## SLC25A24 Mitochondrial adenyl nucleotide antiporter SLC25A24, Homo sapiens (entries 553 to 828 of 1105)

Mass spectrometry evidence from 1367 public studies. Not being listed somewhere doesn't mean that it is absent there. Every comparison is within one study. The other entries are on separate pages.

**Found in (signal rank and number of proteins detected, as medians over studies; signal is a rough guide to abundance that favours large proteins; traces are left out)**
- A549 cells (Homo sapiens with Severe acute respiratory syndrome coronavirus 2): rank 1200 of 4100 (4 studies, 1000 to 2100)
- LNCaP AI cells: rank 1500 of 6700 (1 study)
- SK-HEP-1 cells: rank 1100 of 3600 (1 study)
- myotubes: rank 950 of 2500 (3 studies, 830 to 1100)
- alveolar type 2 epithelial cells: rank 960 of 2600 (1 study)
- HEK293 cells: rank 1500 of 6000 (47 studies, middle half 1200 to 1700)
- pancreatic neuroendocrine neoplasm: rank 1600 of 7000 (1 study)
- 786-O cells: rank 890 of 2200 (1 study)
- UT-7 cells: rank 1500 of 5900 (1 study)
- glomerulus: rank 1000 of 2700 (2 studies)
- induced pluripotent stem cells: rank 1600 of 7200 (19 studies, middle half 1200 to 2000)
- blood: rank 1100 of 3400 (1 study)
- HEK293T cells: rank 1400 of 5600 (40 studies, middle half 1100 to 1800)
- KG-1a cells: rank 1500 of 6000 (1 study)
- glioblastoma cells: rank 1600 of 6800 (4 studies, 920 to 1700)
- A375R cells: rank 1500 of 5600 (1 study)
- skin: rank 1200 of 3400 (11 studies, middle half 920 to 1200)
- differentiated SH-SY5Y cells: rank 720 of 1300 (1 study)
- iPSC-derived astrocytes (Homo sapiens with JC polyomavirus): rank 1700 of 7600 (1 study)
- naive T cells: rank 1500 of 5400 (1 study)
- COR-L24 cells: rank 1800 of 8500 (1 study)
- OCI-AML5 cells: rank 1500 of 5900 (1 study)
- AC16 cells (Homo sapiens with Severe acute respiratory syndrome coronavirus 2): rank 1300 of 4400 (1 study)
- visceral adipose tissue: rank 980 of 2400 (2 studies, 740 to 1200)
- myocardium: rank 1100 of 2800 (1 study)
- paraganglioma: rank 1200 of 3500 (1 study)
- HMC3 cells: rank 1800 of 8100 (2 studies, 840 to 2800)
- NIH:OVCAR-3 cells: rank 1400 of 4900 (1 study)
- SIG-M5 cells: rank 1500 of 5800 (1 study)
- ReN-derived astrocytes: rank 970 of 2300 (1 study)
- iPSC-derived retinal pigment epithelium: rank 1800 of 7600 (1 study)
- SK-N-SH cells: rank 1200 of 3300 (1 study)
- K562 cells: rank 1600 of 6000 (22 studies, middle half 1200 to 2000)
- HBEC3-KT cells: rank 1400 of 4600 (1 study)
- brainstem organoids: rank 1100 of 3000 (1 study)
- small intestine epithelium: rank 610 of 890 (1 study)
- LM3 cells: rank 1500 of 5300 (1 study)
- low-density neutrophils: rank 1200 of 3200 (1 study)
- gingiva: rank 770 of 1400 (1 study)
- right ventricle myocardium: rank 1100 of 2600 (1 study)
- WPMY-1 cells: rank 1100 of 3100 (1 study)
- Burkitt lymphoma tumor: rank 1400 of 4900 (1 study)
- placental villi: rank 1200 of 3200 (1 study)
- THP-1 cells (Homo sapiens with Mycobacterium marinum): rank 1100 of 3100 (1 study)
- H460 cells: rank 1400 of 4800 (2 studies, 930 to 1900)
- 92-1 cells: rank 1100 of 2900 (1 study)
- Huh7 cells (Homo sapiens with Severe acute respiratory syndrome coronavirus 2): rank 1600 of 5900 (2 studies, 1100 to 2100)
- Panc-1 cells: rank 1600 of 6200 (6 studies, 1200 to 2200)
- A549 cells (Homo sapiens with Influenza B virus): rank 1500 of 5300 (1 study)
- LN-229 cells: rank 920 of 2000 (2 studies, 510 to 1300)
- infrarenal aorta: rank 1000 of 2300 (1 study)
- Expi293F cells: rank 1200 of 3400 (1 study)
- HAP1 cells: rank 1800 of 7100 (10 studies, middle half 1500 to 2400)
- SK-N-SH cells (Homo sapiens with West Nile virus): rank 1200 of 3200 (1 study)
- embryo: rank 730 of 1200 (1 study)
- CD34+ bone marrow cells: rank 1400 of 4100 (1 study)
- HCC827 cells: rank 1400 of 4500 (2 studies, 620 to 2200)
- trigeminal ganglion: rank 1000 of 2300 (1 study)
- AML cells: rank 1600 of 5800 (4 studies, 510 to 4000)
- MKN45 cells: rank 1100 of 2400 (1 study)
- H1688 cells: rank 1000 of 2200 (1 study)
- HK-2 cells: rank 1500 of 4600 (2 studies, 1300 to 1600)
- substantia nigra: rank 1600 of 5000 (2 studies, 510 to 2600)
- embryoid bodies: rank 1900 of 7200 (1 study)
- anus: rank 1100 of 2600 (1 study)
- blood platelets: rank 1300 of 3200 (3 studies, 1100 to 1400)
- H226 cells: rank 1200 of 3100 (1 study)
- BJ fibroblasts: rank 1100 of 2500 (1 study)
- oral squamous cell carcinoma: rank 1500 of 4600 (1 study)
- Capan-2 cells: rank 1100 of 2400 (3 studies, 310 to 1200)
- iPS cells: rank 1400 of 3800 (4 studies, 1300 to 1500)
- femoral artery: rank 1400 of 3600 (1 study)
- thrombus: rank 1100 of 2300 (1 study)
- HepG2 cells: rank 1700 of 6000 (20 studies, middle half 1500 to 2000)
- VCaP cells: rank 1800 of 6300 (2 studies, 1400 to 2200)
- MOLM-13 cells: rank 1700 of 5800 (3 studies, 1600 to 1800)
- OV81.2 cells: rank 1900 of 7200 (1 study)
- NCI-H1650 cells: rank 1300 of 3300 (1 study)
- cerebral cortex: rank 1700 of 5600 (3 studies, 1700 to 2300)
- UPMM2 cells: rank 1200 of 3000 (1 study)
- thyroid: rank 1100 of 2200 (1 study)
- OMM2.3 cells: rank 1300 of 3300 (1 study)
- SUIT-2 cells: rank 1100 of 2300 (2 studies, 1000 to 1200)
- pancreatic cancer cells: rank 1800 of 6300 (3 studies, 510 to 3300)
- UPMM3 cells: rank 1300 of 3200 (1 study)
- cancer cell lines: rank 1900 of 6900 (2 studies, 710 to 3100)
- meibomian gland carcinoma cells: rank 1400 of 3800 (1 study)
- MM6 cells: rank 1800 of 5900 (1 study)
- 22Rv1 cells: rank 1700 of 5100 (6 studies, 610 to 4500)
- sperm: rank 1600 of 5000 (5 studies, 1000 to 2700)
- ABC-1 cells: rank 1300 of 3300 (1 study)
- Caki-1 cells: rank 1200 of 2800 (2 studies, 1000 to 1400)
- A549-ACE2 cells (Homo sapiens with Severe acute respiratory syndrome coronavirus 2): rank 1800 of 5700 (3 studies, 740 to 2000)
- iPSC-derived midbrain progenitor cells: rank 1900 of 6700 (1 study)
- tonsil: rank 1400 of 3600 (2 studies, 1100 to 1700)
- U251 cells: rank 1700 of 5400 (3 studies, 1500 to 2500)
- MV4-11 cells: rank 1900 of 6300 (6 studies, 840 to 2800)
- MD55A3 cells: rank 2100 of 7700 (1 study)
- A549-ACE2 cells: rank 1800 of 5700 (3 studies, 770 to 2000)
- exocrine pancreas parenchyma: rank 1200 of 2500 (1 study)
- Jurkat cells: rank 1900 of 6500 (11 studies, middle half 1800 to 2500)
- HCT-15 cells: rank 1800 of 5900 (2 studies, 720 to 3000)
- decidua: rank 1000 of 1900 (1 study)
- prostate: rank 1200 of 2500 (3 studies, 980 to 1500)
- skeletal muscle: rank 1600 of 4200 (5 studies, 1100 to 2100)
- SCC13 cells: rank 1600 of 4400 (1 study)
- left atrial appendage: rank 1100 of 2200 (1 study)
- Huh7 cells (Homo sapiens with Dengue virus): rank 1000 of 1800 (1 study)
- EOL-1 cells: rank 1900 of 5900 (1 study)
- tear fluid: rank 1400 of 3200 (2 studies, 1300 to 1500)
- UMRC-2 cells: rank 1200 of 2400 (1 study)
- SK-N-SH cells (Homo sapiens with Japanese encephalitis virus): rank 1400 of 3200 (1 study)
- kidney organoids: rank 1500 of 3800 (2 studies, 1000 to 2000)
- endometrial stromal cells: rank 880 of 1300 (1 study)
- 451Lu cells: rank 1600 of 4000 (1 study)
- A2780 cells: rank 2100 of 7300 (3 studies, 1200 to 2800)
- temporal cortex: rank 1700 of 4800 (2 studies, 1300 to 2200)
- Huh1 cells: rank 1900 of 5900 (2 studies, 1600 to 2300)
- Kasumi-1 cells: rank 1800 of 5200 (2 studies, 1000 to 2600)
- HL-60 cells: rank 1900 of 5700 (3 studies, 1700 to 2300)
- TEX cells: rank 2100 of 6800 (1 study)
- SEM cells: rank 2300 of 8100 (1 study)
- seminal vesicle: rank 1100 of 1800 (1 study)
- SK-N-SH cells (Homo sapiens with Severe acute respiratory syndrome coronavirus 2): rank 1800 of 4600 (1 study)
- PeTa cells: rank 1600 of 3700 (1 study)
- OV231 cells: rank 2200 of 7200 (1 study)
- Huh7 cells (Homo sapiens with Zika virus): rank 1100 of 1800 (1 study)
- PLB-985 cells: rank 2000 of 5900 (1 study)
- peripheral blood leukocytes: rank 1700 of 4100 (1 study)
- H292 cells: rank 1100 of 1700 (1 study)
- telencephalic organoids: rank 2000 of 5900 (1 study)
- bone marrow stromal stem cells: rank 1600 of 3700 (1 study)
- brainstem: rank 1700 of 4000 (1 study)
- pancreatic cancer cell lines: rank 1600 of 3500 (1 study)
- ALL-SIL cells: rank 1500 of 3300 (1 study)
- SCC61 cells: rank 1500 of 3300 (1 study)
- HPDE cells: rank 1400 of 2500 (1 study)
- mural thrombus: rank 1100 of 1700 (1 study)
- liver spheroids: rank 2100 of 5900 (1 study)
- A549-ACE2 cells (Homo sapiens with Severe acute respiratory syndrome-related coronavirus): rank 2100 of 5700 (1 study)
- KG-1 cells: rank 2200 of 6000 (1 study)
- Huh7 cells (Homo sapiens with MERS coronavirus): rank 2300 of 6900 (1 study)
- OCI cells: rank 1500 of 2900 (1 study)
- meningioma: rank 1300 of 2100 (1 study)
- gingival crevicular fluid (Homo sapiens with microbial community): rank 1400 of 2500 (1 study)
- LNCaP cells: rank 2200 of 6000 (7 studies, 1200 to 2900)
- pancreatic tumor stroma: rank 1200 of 1900 (1 study)
- adipose-derived stem cells: rank 1600 of 3100 (1 study)
- T-REx-293 cells: rank 2400 of 7100 (2 studies, 2200 to 2700)
- meninges: rank 1600 of 3100 (1 study)
- Huh-7 Lunet cells: rank 1500 of 2700 (1 study)
- mesenchymal stem cells: rank 2000 of 4800 (4 studies, 390 to 3300)
- LOUCY cells: rank 1800 of 3600 (1 study)
- SK-MEL-239 cells: rank 2000 of 4700 (1 study)
- esophageal epithelium: rank 1500 of 2500 (1 study)
- intestine: rank 1400 of 2200 (1 study)
- 2102Ep cells: rank 1700 of 3200 (1 study)
- neural stem cell spheroids: rank 1500 of 2600 (1 study)
- OPM-2 cells: rank 2600 of 8100 (1 study)
- PEER cells: rank 1700 of 3400 (1 study)
- brain organoids (Homo sapiens with Oropouche virus): rank 2200 of 5200 (1 study)
- teratoma: rank 1700 of 3400 (1 study)
- IMR-32 cells: rank 1700 of 3200 (1 study)
- NCH82 cells: rank 1500 of 2600 (1 study)
- ERα-CALUX cells: rank 2100 of 4700 (1 study)
- lymph node: rank 1400 of 2000 (1 study)
- skeletal muscle fibers: rank 1400 of 2200 (2 studies, 1400 to 1500)
- HCA2 fibroblasts: rank 1400 of 2000 (1 study)
- CA1 region of hippocampus: rank 2200 of 5300 (1 study)
- OCI-AML2 cells: rank 2200 of 5200 (2 studies, 1500 to 3000)
- Huh7 cells (Homo sapiens with SARS coronavirus): rank 2500 of 6500 (1 study)
- patient-derived glioblastoma cells: rank 2000 of 4100 (1 study)
- HEK293 Flp-In cells: rank 2900 of 8400 (1 study)
- frontal cortex: rank 1900 of 3700 (2 studies, 1800 to 2100)
- VL-17A cells: rank 2500 of 6100 (1 study)
- WaGa cells (Homo sapiens with Merkel cell polyomavirus): rank 2100 of 4200 (1 study)
- OMM2.5 cells: rank 1800 of 3400 (1 study)
- HEL cells: rank 2400 of 5500 (1 study)
- H1975 cells: rank 1800 of 3000 (1 study)
- Huh7 xenograft tumor (Homo sapiens with Mus musculus): rank 2100 of 4400 (1 study)
- bone marrow mesenchymal progenitor cells: rank 1900 of 3500 (1 study)
- RS4;11 cells: rank 2500 of 5800 (1 study)
- adrenal medulla: rank 1600 of 2400 (1 study)
- H1944 cells: rank 1700 of 2700 (1 study)
- SET-2 cells: rank 2500 of 5900 (1 study)
- MOLT-4 cells: rank 2500 of 5600 (2 studies, 2100 to 2800)
- perirhinal cortex: rank 2300 of 4900 (1 study)
- diffuse intrinsic pontine glioma cells: rank 1700 of 2600 (1 study)
- KBM-7 cells: rank 2900 of 7500 (1 study)
- liver: rank 2300 of 4900 (13 studies, middle half 1900 to 2900)
- MM.1S cells: rank 2600 of 5900 (7 studies, 1400 to 4700)
- OCI-AML3 cells: rank 2200 of 4300 (3 studies, 1500 to 2500)
- differentiated neural progenitor cells: rank 2600 of 5900 (1 study)
- BxPC-3 cells: rank 2000 of 3300 (3 studies, 690 to 2100)
- entorhinal cortex: rank 2400 of 4800 (1 study)
- germinal vesicle oocytes: rank 2600 of 6000 (1 study)
- white matter: rank 2500 of 5200 (2 studies, 2300 to 2700)
- cerebellum: rank 2000 of 3300 (3 studies, 1900 to 2600)
- occipital cortex: rank 2100 of 3800 (1 study)
- colon cancer cells: rank 2800 of 6100 (1 study)
- SW48 cells: rank 2100 of 3400 (1 study)
- premotor cortex: rank 2200 of 3700 (1 study)
- HMEC-1 cells: rank 2100 of 3300 (1 study)
- trophectoderm-like cells: rank 3400 of 8600 (1 study)
- hippocampus: rank 2500 of 4800 (3 studies, 1900 to 2800)
- brain: rank 2700 of 5100 (3 studies, 1800 to 2900)
- ACHN cells: rank 2300 of 3400 (1 study)
- K029A cells: rank 3100 of 6600 (1 study)
- C3A cells: rank 2300 of 3400 (1 study)
- soleus muscle: rank 2700 of 4700 (2 studies, 1700 to 3700)
- GSC456 glioblastoma stem cells: rank 3300 of 7000 (1 study)
- olfactory bulb: rank 2300 of 3300 (1 study)
- aortic valve: rank 2400 of 3800 (1 study)
- NB4 cells: rank 2900 of 4900 (2 studies, 2600 to 3200)
- dentate gyrus: rank 2900 of 4900 (1 study)
- high-grade glioma: rank 3000 of 4600 (1 study)
- hippocampal graft (Homo sapiens with Mus musculus): rank 3900 of 7600 (1 study)
- dental pulp stem cells: rank 3000 of 4400 (1 study)
- naive pluripotent stem cells: rank 3000 of 4300 (1 study)
- 2-cell embryo: rank 3600 of 6100 (1 study)
- JeKo-1 cells: rank 3600 of 5500 (1 study)
- prostate cancer organoids: rank 4200 of 7100 (1 study)
- lymphoma cell lines: rank 5800 of 9100 (1 study)

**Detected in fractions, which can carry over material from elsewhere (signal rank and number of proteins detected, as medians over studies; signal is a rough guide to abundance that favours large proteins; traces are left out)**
- NCI-H358 tumoroids, extracellular matrix extract: rank 28 of 2500 (1 study)
- MCF7 cells, nucleus: rank 35 of 980 (1 study)
- MIA PaCa-2 cells, cell surface: rank 71 of 1300 (1 study)
- K562 cells, SMA-resistant membranes: rank 52 of 710 (1 study)
- NCI-H358 cells in decellularized lung scaffold, extracellular matrix extract (Homo sapiens with Rattus norvegicus): rank 110 of 3000 (1 study)
- Caco-2 cells, membranes: rank 110 of 2600 (1 study)
- Jurkat cells, SMA-resistant membranes: rank 83 of 1500 (1 study)
- PANC-1 cells, cell surface: rank 84 of 1400 (1 study)
- SH-SY5Y cells, mitochondria: rank 120 of 3000 (1 study)
- lung adenocarcinoma cell lines, membranes: rank 110 of 2200 (1 study)
- SHEP21N cells, membranes: rank 170 of 3200 (1 study)
- MCF7 cells, membrane and organelle fraction: rank 130 of 1800 (1 study)
- glioblastoma cells, mitochondria-associated membranes: rank 280 of 7500 (1 study)
- PNT2 cells, membranes: rank 190 of 3000 (1 study)
- fibroblasts, organelles: rank 290 of 6700 (1 study)
- trophectoderm stem cells, nanovesicles: rank 160 of 2100 (1 study)
- HCT116 cells, mitochondria: rank 160 of 1900 (2 studies, 85 to 230)
- pancreatic stellate cells, cell surface: rank 160 of 1800 (1 study)
- metastatic melanoma tissue, extracellular vesicles: rank 300 of 6000 (1 study)
- LAPC-4 cells, extracellular vesicles: rank 310 of 5600 (1 study)
- fibroblasts, organelles (Homo sapiens with Murine respirovirus): rank 340 of 6700 (1 study)
- HL-60 cells, SMA-resistant membranes: rank 150 of 1400 (1 study)
- pancreatic cancer cell lines, nucleus: rank 220 of 2800 (1 study)
- fibroblasts, mitochondria: rank 210 of 2300 (1 study)
- lung, insoluble fraction: rank 160 of 1400 (1 study)
- induced pluripotent stem cells, mitochondria-enriched membranes: rank 250 of 3300 (1 study)
- K562 cells, mitochondria: rank 250 of 3100 (1 study)
- HEK293 cells, polysome fractions 9-10: rank 270 of 2900 (1 study)
- HCT116 cells, membranes: rank 250 of 2400 (1 study)
- HEK293T cells, mitochondria: rank 280 of 2800 (3 studies, 88 to 340)
- foreskin fibroblasts, cytoplasm: rank 420 of 5900 (1 study)
- fibroblasts, nucleus: rank 450 of 6600 (1 study)
- dermal fibroblasts, extracellular matrix: rank 210 of 1400 (1 study)
- adipocytes, mitochondria: rank 250 of 2000 (1 study)
- engineered vascular tissue, soluble extract: rank 530 of 8100 (1 study)
- fibroblasts, nucleus (Homo sapiens with Murine respirovirus): rank 480 of 6600 (1 study)
- SH-SY5Y cells, extracellular neuromelanin-like granules: rank 260 of 1900 (1 study)
- brain microvessels, microvessels: rank 240 of 1600 (1 study)
- rhabdomyosarcoma cells, membranes: rank 400 of 4500 (1 study)
- MDA-MB-231 cells, mitochondria: rank 280 of 2100 (1 study)
- N/TERT keratinocytes, cell surface: rank 340 of 2800 (1 study)
- cerebral cortex, microvessels: rank 500 of 6100 (1 study)
- SK-N-AS cells, plasma membrane: rank 430 of 4400 (1 study)
- skin, amyloid fibril extract: rank 280 of 1900 (1 study)
- omentum, extracellular matrix: rank 180 of 730 (1 study)
- DOK cells, migrasomes: rank 340 of 2300 (1 study)
- U2OS cells, mitochondrial membranes: rank 420 of 3600 (1 study)
- PC-3 cells, membranes: rank 490 of 4600 (1 study)
- U2OS cells, mitochondria: rank 340 of 2100 (1 study)
- bronchial epithelial cells, mucus: rank 460 of 4000 (1 study)
- 16HBE14o- cells, microvesicles: rank 460 of 3800 (1 study)
- MCF-7 cells, extracellular vesicles: rank 350 of 2100 (1 study)
- U2OS cells, mitochondria-enriched membranes: rank 480 of 3900 (1 study)